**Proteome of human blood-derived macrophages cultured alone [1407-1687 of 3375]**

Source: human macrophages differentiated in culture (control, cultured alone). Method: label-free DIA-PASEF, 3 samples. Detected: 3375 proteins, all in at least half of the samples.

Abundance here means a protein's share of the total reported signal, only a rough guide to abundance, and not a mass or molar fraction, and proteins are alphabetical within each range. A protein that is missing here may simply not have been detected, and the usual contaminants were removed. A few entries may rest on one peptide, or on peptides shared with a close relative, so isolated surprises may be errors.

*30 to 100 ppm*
- AAK1 AP2-associated protein kinase 1 [Q2M2I8]
- ACAT2 Acetyl-CoA acetyltransferase, cytosolic [Q9BWD1]
- ACP5 Tartrate-resistant acid phosphatase type 5 [P13686]
- ACSF2 Medium-chain acyl-CoA ligase ACSF2, mitochondrial [Q96CM8]
- ACSL5 Long-chain-fatty-acid--CoA ligase 5 [Q9ULC5]
- ACSS1 Acetyl-coenzyme A synthetase 2-like, mitochondrial [Q9NUB1]
- ADA2 Adenosine deaminase 2 [Q9NZK5]
- ADD1 Alpha-adducin [P35611]
- ADGRE5 Adhesion G protein-coupled receptor E5 [P48960]
- ADO 2-aminoethanethiol dioxygenase [Q96SZ5]
- ADPRH ADP-ribosylhydrolase ARH1 [P54922]
- ADPRS ADP-ribosylhydrolase ARH3 [Q9NX46]
- AGA N(4)-(beta-N-acetylglucosaminyl)-L-asparaginase [P20933]
- AGK Acylglycerol kinase, mitochondrial [Q53H12]
- AHSA1 Activator of 90 kDa heat shock protein ATPase homolog 1 [O95433]
- AIFM1 Apoptosis-inducing factor 1, mitochondrial [O95831]
- ALCAM CD166 antigen [Q13740]
- ALDH18A1 Delta-1-pyrroline-5-carboxylate synthase [P54886]
- ANO6 Anoctamin-6 [Q4KMQ2]
- AP1G2 AP-1 complex subunit gamma-like 2 [O75843]
- AP3M1 AP-3 complex subunit mu-1 [Q9Y2T2]
- APBB1IP Amyloid beta A4 precursor protein-binding family B member 1-interacting protein [Q7Z5R6]
- ARFIP1 Arfaptin-1 [P53367]
- ARHGAP45 Rho GTPase-activating protein 45 [Q92619]
- ATP5F1D ATP synthase F(1) complex subunit delta, mitochondrial [P30049]
- ATP5MK ATP synthase F(0) complex subunit k, mitochondrial [Q96IX5]
- ATP5PD ATP synthase peripheral stalk subunit d, mitochondrial [O75947]
- ATP6V0D2 V-type proton ATPase subunit d 2 [Q8N8Y2]
- BID BH3-interacting domain death agonist [P55957]
- BLMH Bleomycin hydrolase [Q13867]
- BZW2 eIF5-mimic protein 1 [Q9Y6E2]
- C8orf82 UPF0598 protein C8orf82 [Q6P1X6]
- CALHM6 Calcium homeostasis modulator protein 6 [Q5R3K3]
- CBR3 Carbonyl reductase [NADPH] 3 [O75828]
- CCAR1 Cell division cycle and apoptosis regulator protein 1 [Q8IX12]
- CCAR2 Cell cycle and apoptosis regulator protein 2 [Q8N163]
- CCDC127 Coiled-coil domain-containing protein 127 [Q96BQ5]
- CD37 Leukocyte antigen CD37 [P11049]
- CDC42 Cell division control protein 42 homolog [P60953]
- CELF2 CUGBP Elav-like family member 2 [O95319]
- CLPTM1 Putative lipid scramblase CLPTM1 [O96005]
- CNOT1 CCR4-NOT transcription complex subunit 1 [A5YKK6]
- COA3 Cytochrome c oxidase assembly factor 3 homolog, mitochondrial [Q9Y2R0]
- COASY Bifunctional coenzyme A synthase [Q13057]
- COMT Catechol O-methyltransferase [P21964]
- CSDE1 Cold shock domain-containing protein E1 [O75534]
- CTDNEP1 CTD nuclear envelope phosphatase 1 [O95476]
- CUL2 Cullin-2 [Q13617]
- CUL3 Cullin-3 [Q13618]
- CYB5B Cytochrome b5 type B [O43169]
- CYBRD1 Plasma membrane ascorbate-dependent reductase CYBRD1 [Q53TN4]
- DDX1 ATP-dependent RNA helicase DDX1 [Q92499]
- DDX42 ATP-dependent RNA helicase DDX42 [Q86XP3]
- DGLUCY D-glutamate cyclase, mitochondrial [Q7Z3D6]
- DHCR7 7-dehydrocholesterol reductase [Q9UBM7]
- DNAJC25 DnaJ homolog subfamily C member 25 [Q9H1X3]
- DNM1L Dynamin-1-like protein [O00429]
- DNMT1 DNA (cytosine-5)-methyltransferase 1 [P26358]
- DOCK10 Dedicator of cytokinesis protein 10 [Q96BY6]
- DOCK7 Dedicator of cytokinesis protein 7 [Q96N67]
- DR1 Protein Dr1 [Q01658]
- DUSP23 Dual specificity protein phosphatase 23 [Q9BVJ7]
- DUT Deoxyuridine 5'-triphosphate nucleotidohydrolase, mitochondrial [P33316]
- DYSF Dysferlin [O75923]
- ECHS1 Enoyl-CoA hydratase, mitochondrial [P30084]
- EEFSEC Selenocysteine-specific elongation factor [P57772]
- EIF2B1 Translation initiation factor eIF2B subunit alpha [Q14232]
- EIF4G3 Eukaryotic translation initiation factor 4 gamma 3 [O43432]
- EIF5B Eukaryotic translation initiation factor 5B [O60841]
- EPS15 Epidermal growth factor receptor substrate 15 [P42566]
- EXOC2 Exocyst complex component 2 [Q96KP1]
- FAM3C Protein FAM3C [Q92520]
- FCHO2 F-BAR domain only protein 2 [Q0JRZ9]
- FGD2 FYVE, RhoGEF and PH domain-containing protein 2 [Q7Z6J4]
- FKBP4 Peptidyl-prolyl cis-trans isomerase FKBP4 [Q02790]
- FKBP9 Peptidyl-prolyl cis-trans isomerase FKBP9 [O95302]
- FUBP3 Far upstream element-binding protein 3 [Q96I24]
- GGT3P/GGT1 Putative glutathione hydrolase 3 proenzyme [A6NGU5]
- GHDC GH3 domain-containing protein [Q8N2G8]
- GIMAP8 GTPase IMAP family member 8 [Q8ND71]
- GLA Alpha-galactosidase A [P06280]
- GLOD4 Glyoxalase domain-containing protein 4 [Q9HC38]
- GLRX3 Glutaredoxin-3 [O76003]
- GNPTAB N-acetylglucosamine-1-phosphotransferase subunits alpha/beta [Q3T906]
- GRN Progranulin [P28799]
- GSK3B Glycogen synthase kinase-3 beta [P49841]
- GTF2I/GTF2IRD2B/GTF2IRD2 General transcription factor II-I [P78347]
- H6PD GDH/6PGL endoplasmic bifunctional protein [O95479]
- HDHD2 Haloacid dehalogenase-like hydrolase domain-containing protein 2 [Q9H0R4]
- HDHD3 Haloacid dehalogenase-like hydrolase domain-containing protein 3 [Q9BSH5]
- HGS Hepatocyte growth factor-regulated tyrosine kinase substrate [O14964]
- HINT3 Adenosine 5'-monophosphoramidase HINT3 [Q9NQE9]
- HLA-E HLA class I histocompatibility antigen, alpha chain E [P13747]
- HMGCR 3-hydroxy-3-methylglutaryl-coenzyme A reductase [P04035]
- HNRNPUL1 Heterogeneous nuclear ribonucleoprotein U-like protein 1 [Q9BUJ2]
- HPCAL1 Hippocalcin-like protein 1 [P37235]
- HSD11B1 11-beta-hydroxysteroid dehydrogenase 1 [P28845]
- HSDL2 Hydroxysteroid dehydrogenase-like protein 2 [Q6YN16]
- HTT Huntingtin [P42858]
- IBA57 Iron-sulfur cluster assembly factor IBA57, mitochondrial [Q5T440]
- ILVBL 2-hydroxyacyl-CoA lyase 2 [A1L0T0]
- IST1 IST1 homolog [P53990]
- KHDRBS1 KH domain-containing, RNA-binding, signal transduction-associated protein 1 [Q07666]
- KIF2A Kinesin-like protein KIF2A [O00139]
- KPNA4 Importin subunit alpha-3 [O00629]
- KPNA6 Importin subunit alpha-7 [O60684]
- LARP1 La-related protein 1 [Q6PKG0]
- LARS2 Leucine--tRNA ligase, mitochondrial [Q15031]
- LEMD2 LEM domain-containing protein 2 [Q8NC56]
- LETM1 Mitochondrial proton/calcium exchanger protein [O95202]
- LPCAT1 Lysophosphatidylcholine acyltransferase 1 [Q8NF37]
- LRRFIP1 Leucine-rich repeat flightless-interacting protein 1 [Q32MZ4]
- MAN2A1 Alpha-mannosidase 2 [Q16706]
- MAP1S Microtubule-associated protein 1S [Q66K74]
- MCM4 DNA replication licensing factor MCM4 [P33991]
- MFSD10 Major facilitator superfamily domain-containing protein 10 [Q14728]
- MGST3 Glutathione S-transferase 3, mitochondrial [O14880]
- MIOS GATOR2 complex protein MIOS [Q9NXC5]
- MRPL21 Large ribosomal subunit protein bL21m [Q7Z2W9]
- MRPS2 Small ribosomal subunit protein uS2m [Q9Y399]
- MT-ND3 NADH-ubiquinone oxidoreductase chain 3 [P03897]
- MT-ND6 NADH-ubiquinone oxidoreductase chain 6 [P03923]
- MTA2 Metastasis-associated protein MTA2 [O94776]
- MYLK Myosin light chain kinase, smooth muscle [Q15746]
- MYO1E Unconventional myosin-Ie [Q12965]
- NAA15 N-alpha-acetyltransferase 15, NatA auxiliary subunit [Q9BXJ9]
- NACA Nascent polypeptide-associated complex subunit alpha, muscle-specific form [E9PAV3]
- NANS N-acetylneuraminate-9-phosphate synthase [Q9NR45]
- NAPRT Nicotinate phosphoribosyltransferase [Q6XQN6]
- NDUFAF3 NADH dehydrogenase [ubiquinone] 1 alpha subcomplex assembly factor 3 [Q9BU61]
- NECTIN2 Nectin-2 [Q92692]
- NEU1 Sialidase-1 [Q99519]
- NFU1 NFU1 iron-sulfur cluster scaffold homolog, mitochondrial [Q9UMS0]
- NHERF1 Na(+)/H(+) exchange regulatory cofactor NHE-RF1 [O14745]
- NIPSNAP3A Protein NipSnap homolog 3A [Q9UFN0]
- NOP56 Nucleolar protein 56 [O00567]
- NSUN2 RNA cytosine C(5)-methyltransferase NSUN2 [Q08J23]
- NUDT16 U8 snoRNA-decapping enzyme [Q96DE0]
- NUMA1 Nuclear mitotic apparatus protein 1 [Q14980]
- NUMB Protein numb homolog [P49757]
- NUP160 Nuclear pore complex protein Nup160 [Q12769]
- OAT Ornithine aminotransferase, mitochondrial [P04181]
- ODR4 Protein odr-4 homolog [Q5SWX8]
- OGA Protein O-GlcNAcase [O60502]
- OSTC Oligosaccharyltransferase complex subunit OSTC [Q9NRP0]
- PAPSS2 Bifunctional 3'-phosphoadenosine 5'-phosphosulfate synthase 2 [O95340]
- PBXIP1 Pre-B-cell leukemia transcription factor-interacting protein 1 [Q96AQ6]
- PDLIM5 PDZ and LIM domain protein 5 [Q96HC4]
- PEF1 Peflin [Q9UBV8]
- PFKFB2 6-phosphofructo-2-kinase/fructose-2,6-bisphosphatase 2 [O60825]
- PGGT1B Geranylgeranyl transferase type-1 subunit beta [P53609]
- PI4KA Phosphatidylinositol 4-kinase alpha [P42356]
- PIGT GPI-anchor transamidase component PIGT [Q969N2]
- PIK3AP1 Phosphoinositide 3-kinase adapter protein 1 [Q6ZUJ8]
- PIP4K2C Phosphatidylinositol 5-phosphate 4-kinase type-2 gamma [Q8TBX8]
- PITRM1 Presequence protease, mitochondrial [Q5JRX3]
- PLAA Phospholipase A-2-activating protein [Q9Y263]
- PMPCA Mitochondrial-processing peptidase subunit alpha [Q10713]
- POLR2B DNA-directed RNA polymerase II subunit RPB2 [P30876]
- PPA2 Inorganic pyrophosphatase 2, mitochondrial [Q9H2U2]
- PPM1B Protein phosphatase 1B [O75688]
- PPP1CC Serine/threonine-protein phosphatase PP1-gamma catalytic subunit [P36873]
- PPP1R9B Neurabin-2 [Q96SB3]
- PPP3CB Serine/threonine-protein phosphatase 2B catalytic subunit beta isoform [P16298]
- PPP5C Serine/threonine-protein phosphatase 5 [P53041]
- PRKAR2A cAMP-dependent protein kinase type II-alpha regulatory subunit [P13861]
- PRKCB Protein kinase C beta type [P05771]
- PRPF6 Pre-mRNA-processing factor 6 [O94906]
- PRPF8 Pre-mRNA-processing-splicing factor 8 [Q6P2Q9]
- PSMD9 26S proteasome non-ATPase regulatory subunit 9 [O00233]
- PSPC1 Paraspeckle component 1 [Q8WXF1]
- PTPN23 Tyrosine-protein phosphatase non-receptor type 23 [Q9H3S7]
- RAB13 Ras-related protein Rab-13 [P51153]
- RAB6D/RAB6C Ras-related protein Rab-6D [Q53S08]
- RABAC1 Prenylated Rab acceptor protein 1 [Q9UI14]
- RALB Ras-related protein Ral-B [P11234]
- RANBP9 Ran-binding protein 9 [Q96S59]
- RANGAP1 Ran GTPase-activating protein 1 [P46060]
- RBM14 RNA-binding protein 14 [Q96PK6]
- RBX1 E3 ubiquitin-protein ligase RBX1 [P62877]
- RDH14 Retinol dehydrogenase 14 [Q9HBH5]
- RHEB GTP-binding protein Rheb [Q15382]
- RIC8A Chaperone Ric-8A [Q9NPQ8]
- RPL10 Large ribosomal subunit protein uL16 [P27635]
- RPL12 Large ribosomal subunit protein uL11 [P30050]
- RPL35A Large ribosomal subunit protein eL33 [P18077]
- RPS6KA3 Ribosomal protein S6 kinase alpha-3 [P51812]
- RRAGA Ras-related GTP-binding protein A [Q7L523]
- RTN3 Reticulon-3 [O95197]
- RUFY1 RUN and FYVE domain-containing protein 1 [Q96T51]
- S100A4 Protein S100-A4 [P26447]
- SART3 Spliceosome associated factor 3, U4/U6 recycling protein [Q15020]
- SASH3 SAM and SH3 domain-containing protein 3 [O75995]
- SCP2 Sterol carrier protein 2 [P22307]
- SDHC Succinate dehydrogenase cytochrome b560 subunit, mitochondrial [Q99643]
- SEC13 Protein SEC13 homolog [P55735]
- SEC24A Protein transport protein Sec24A [O95486]
- SEC24D Protein transport protein Sec24D [O94855]
- SEC61A1 Protein transport protein Sec61 subunit alpha isoform 1 [P61619]
- SEC63 Translocation protein SEC63 homolog [Q9UGP8]
- SELENOT Thioredoxin reductase-like selenoprotein T [P62341]
- SF3A2 Splicing factor 3A subunit 2 [Q15428]
- SF3B1 Splicing factor 3B subunit 1 [O75533]
- SH3BGRL Adapter SH3BGRL [O75368]
- SH3PXD2B SH3 and PX domain-containing protein 2B [A1X283]
- SKIC8 Superkiller complex protein 8 [Q9GZS3]
- SLC1A5 Neutral amino acid transporter B(0) [Q15758]
- SLC29A3 Equilibrative nucleoside transporter 3 [Q9BZD2]
- SLC2A1 Solute carrier family 2, facilitated glucose transporter member 1 [P11166]
- SLC30A1 Proton-coupled zinc antiporter SLC30A1 [Q9Y6M5]
- SMAP1 Stromal membrane-associated protein 1 [Q8IYB5]
- SMARCA5 SWI/SNF-related matrix-associated actin-dependent regulator of chromatin subfamily A member 5 [O60264]
- SNTB1 Beta-1-syntrophin [Q13884]
- SNX18 Sorting nexin-18 [Q96RF0]
- SNX6 Sorting nexin-6 [Q9UNH7]
- SOAT1 Sterol O-acyltransferase 1 [P35610]
- SOD1 Superoxide dismutase [Cu-Zn] [P00441]
- SORD Sorbitol dehydrogenase [Q00796]
- SPART Spartin [Q8N0X7]
- SPNS1 Protein spinster homolog 1 [Q9H2V7]
- SRPRB Signal recognition particle receptor subunit beta [Q9Y5M8]
- SRRM2 Serine/arginine repetitive matrix protein 2 [Q9UQ35]
- SRSF9 Serine/arginine-rich splicing factor 9 [Q13242]
- SSRP1 FACT complex subunit SSRP1 [Q08945]
- ST13 Hsc70-interacting protein [P50502]
- STEAP3 Metalloreductase STEAP3 [Q658P3]
- STRAP Serine-threonine kinase receptor-associated protein [Q9Y3F4]
- STXBP3 Syntaxin-binding protein 3 [O00186]
- SUB1 Activated RNA polymerase II transcriptional coactivator p15 [P53999]
- SYK Tyrosine-protein kinase SYK [P43405]
- TBC1D9B TBC1 domain family member 9B [Q66K14]
- TBCD Tubulin-specific chaperone D [Q9BTW9]
- TCERG1 Transcription elongation regulator 1 [O14776]
- TEX264 Testis-expressed protein 264 [Q9Y6I9]
- THRAP3 Thyroid hormone receptor-associated protein 3 [Q9Y2W1]
- TLR2 Toll-like receptor 2 [O60603]
- TMEM106B Transmembrane protein 106B [Q9NUM4]
- TMEM70 Transmembrane protein 70, mitochondrial [Q9BUB7]
- TMEM97 Sigma intracellular receptor 2 [Q5BJF2]
- TMX2 Thioredoxin-related transmembrane protein 2 [Q9Y320]
- TNPO3 Transportin-3 [Q9Y5L0]
- TOLLIP Toll-interacting protein [Q9H0E2]
- TOR1A Torsin-1A [O14656]
- TOR1AIP1 Torsin-1A-interacting protein 1 [Q5JTV8]
- TOR3A Torsin-3A [Q9H497]
- TOR4A Torsin-4A [Q9NXH8]
- TPD52L2 Tumor protein D54 [O43399]
- TPK1 Thiamine pyrophosphokinase 1 [Q9H3S4]
- TPM1 Tropomyosin alpha-1 chain [P09493]
- TRABD TraB domain-containing protein [Q9H4I3]
- TRAPPC4 Trafficking protein particle complex subunit 4 [Q9Y296]
- TRIM4 E3 ubiquitin-protein ligase TRIM4 [Q9C037]
- TRIM62 E3 ubiquitin-protein ligase TRIM62 [Q9BVG3]
- TSFM Elongation factor Ts, mitochondrial [P43897]
- TSG101 Tumor susceptibility gene 101 protein [Q99816]
- TTC13 Tetratricopeptide repeat protein 13 [Q8NBP0]
- U2SURP U2 snRNP-associated SURP motif-containing protein [O15042]
- UAP1L1 UDP-N-acetylhexosamine pyrophosphorylase-like protein 1 [Q3KQV9]
- UBA2 SUMO-activating enzyme subunit 2 [Q9UBT2]
- UBE3A Ubiquitin-protein ligase E3A [Q05086]
- UFL1 E3 UFM1-protein ligase 1 [O94874]
- UMPS Uridine 5'-monophosphate synthase [P11172]
- USP10 Ubiquitin carboxyl-terminal hydrolase 10 [Q14694]
- USP7 Ubiquitin carboxyl-terminal hydrolase 7 [Q93009]
- VAPA Vesicle-associated membrane protein-associated protein A [Q9P0L0]
- VDAC3 Non-selective voltage-gated ion channel VDAC3 [Q9Y277]
- VLDLR Very low-density lipoprotein receptor [P98155]
- VPS11 Vacuolar protein sorting-associated protein 11 homolog [Q9H270]
- VPS29 Vacuolar protein sorting-associated protein 29 [Q9UBQ0]
- VPS36 Vacuolar protein-sorting-associated protein 36 [Q86VN1]
- VPS45 Vacuolar protein sorting-associated protein 45 [Q9NRW7]
- VTI1B Vesicle transport through interaction with t-SNAREs homolog 1B [Q9UEU0]
- VWA8 von Willebrand factor A domain-containing protein 8 [A3KMH1]
- WAS Actin nucleation-promoting factor WAS [P42768]
- WDFY1 WD repeat and FYVE domain-containing protein 1 [Q8IWB7]
- WDFY4 WD repeat- and FYVE domain-containing protein 4 [Q6ZS81]
- WDR26 WD repeat-containing protein 26 [Q9H7D7]
- XPO7 Exportin-7 [Q9UIA9]
- XRN1 5'-3' exoribonuclease 1 [Q8IZH2]
- YIPF6 Protein YIPF6 [Q96EC8]
- ZW10 Centromere/kinetochore protein zw10 homolog [O43264]